== Escherichia coli srlE – PTS system glucitol/sorbitol-specific EIIB component [P56580] ==

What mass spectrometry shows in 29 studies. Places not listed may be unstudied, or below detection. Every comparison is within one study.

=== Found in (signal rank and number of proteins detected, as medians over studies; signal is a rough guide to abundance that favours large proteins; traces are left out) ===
- cultured cells (Escherichia coli with Escherichia virus T7); #850 of 2700 (1 study)
- cultured cells; #740 of 1900 (20 studies, middle half 560 to 1100)
- biofilm; #1700 of 2500 (1 study)

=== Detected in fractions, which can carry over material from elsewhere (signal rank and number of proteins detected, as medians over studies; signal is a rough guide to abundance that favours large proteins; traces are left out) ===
- cultured cells, insoluble fraction; #160 of 1900 (1 study)
- cultured cells, membrane vesicles, gradient fraction 4; #190 of 2000 (1 study)
- cultured cells, membrane vesicles, gradient fraction 3; #190 of 1600 (1 study)
- cultured cells, membrane vesicles, gradient fraction 5; #210 of 2000 (1 study)
- cultured cells, Tris/SDS-soluble fraction; #130 of 650 (1 study)
- cultured cells, Tris/Triton X-100-soluble fraction; #160 of 820 (1 study)
- cultured cells, membrane vesicles, gradient fraction 2; #160 of 760 (1 study)
- cultured cells, membrane vesicles, gradient fraction 6; #260 of 2000 (1 study)
- cultured cells, membranes; #310 of 2000 (1 study)
- cultured cells, membrane vesicles, gradient fraction 7; #360 of 2000 (1 study)
- cultured cells, membrane vesicles, gradient fraction 11; #390 of 1900 (1 study)
- cultured cells, inclusion bodies; #310 of 1100 (1 study)
- cultured cells, membrane vesicles, gradient fraction 8; #520 of 2000 (1 study)

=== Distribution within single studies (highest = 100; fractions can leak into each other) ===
- fractions of cultured cells: membrane vesicles, gradient fraction 4 100, membrane vesicles, gradient fraction 3 89, membrane vesicles, gradient fraction 5 82, membrane vesicles, gradient fraction 6 63, down to membrane vesicles 28
- fractions of cultured cells: Tris/SDS-soluble fraction 100, Tris/Triton X-100-soluble fraction 97

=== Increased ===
- CP4-57 prophage deletion vs wild type, both with pMW118 vector [Escherichia coli BW25113 cultures carrying the pMW118 vector]: 1.8-fold (n=3)
- ssrA deletion vs wild type, both with pMW118 vector [Escherichia coli BW25113 cultures carrying the pMW118 vector]: 1.9-fold (n=3)
- CP4-57 prophage deletion vs wild type, mid-log in LB [Escherichia coli MG1655 cultures]: 1.9-fold (n=3)
- ssrA deletion vs wild type, mid-log in LB [Escherichia coli MG1655 cultures]: 1.7-fold (n=3)
- periplasmic hGH production (DsbA signal peptide) vs empty vector [Escherichia coli W3110 Δrha cells carrying a rhamnose-inducible expression vector, grown in LB]: quantified only in DsbA-hGH (n=3)
- periplasmic hGH production (Hbp signal peptide) vs empty vector [Escherichia coli W3110 Δrha cells carrying a rhamnose-inducible expression vector, grown in LB]: quantified only in Hbp-hGH (n=3)
- periplasmic hGH production (OmpA signal peptide) vs empty vector [Escherichia coli W3110 Δrha cells carrying a rhamnose-inducible expression vector, grown in LB]: quantified only in OmpA-hGH (n=3)
- periplasmic hGH production (PhoA signal peptide) vs empty vector [Escherichia coli W3110 Δrha cells carrying a rhamnose-inducible expression vector, grown in LB]: quantified only in PhoA-hGH (n=3)
- carbon starvation (4 h in M9 salts without carbon) vs exponential growth in LB [Escherichia coli K-12 cultures grown in LB]: 6.6-fold (n=2)
- mnmA deletion vs wild type [Escherichia coli BW25113 cells grown anaerobically in LB with nitrate]: 1.6-fold (n=3)

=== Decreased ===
- L31 deletion vs wild type [Escherichia coli K-12 MG1655 cells]: 6-fold (n=3)
- dnaKJ and lon deletion vs wild type [Escherichia coli MG1655 cells grown in LB]: 4.7-fold (n=2)
- 90 min outgrowth vs stationary phase (0 min) [Escherichia coli K-12 cells growing in LB]: 3.1-fold (n=2)
- nitroxoline-resistant mutant M1 vs wild type [Escherichia coli ATCC 25922 grown to early stationary phase in Mueller-Hinton broth]: quantified only in wild type (n=4)
- nitroxoline-resistant mutant M7 vs wild type [Escherichia coli ATCC 25922 grown to early stationary phase in Mueller-Hinton broth]: 2.8-fold (n=4)
- corramycin (0.125x MIC) vs DMSO [Escherichia coli ATCC 25922 cells grown in LB to early stationary phase]: 2.4-fold (n=4)

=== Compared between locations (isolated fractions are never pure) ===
- Tris/Triton X-100-soluble fraction vs Tris-soluble fraction [Escherichia coli K-12 MG1655 cells grown in LB to early stationary phase]: quantified only in Triton-soluble (n=3)
- Tris/SDS-soluble fraction vs Tris-soluble fraction [Escherichia coli K-12 MG1655 cells grown in LB to early stationary phase]: quantified only in SDS-soluble (n=3)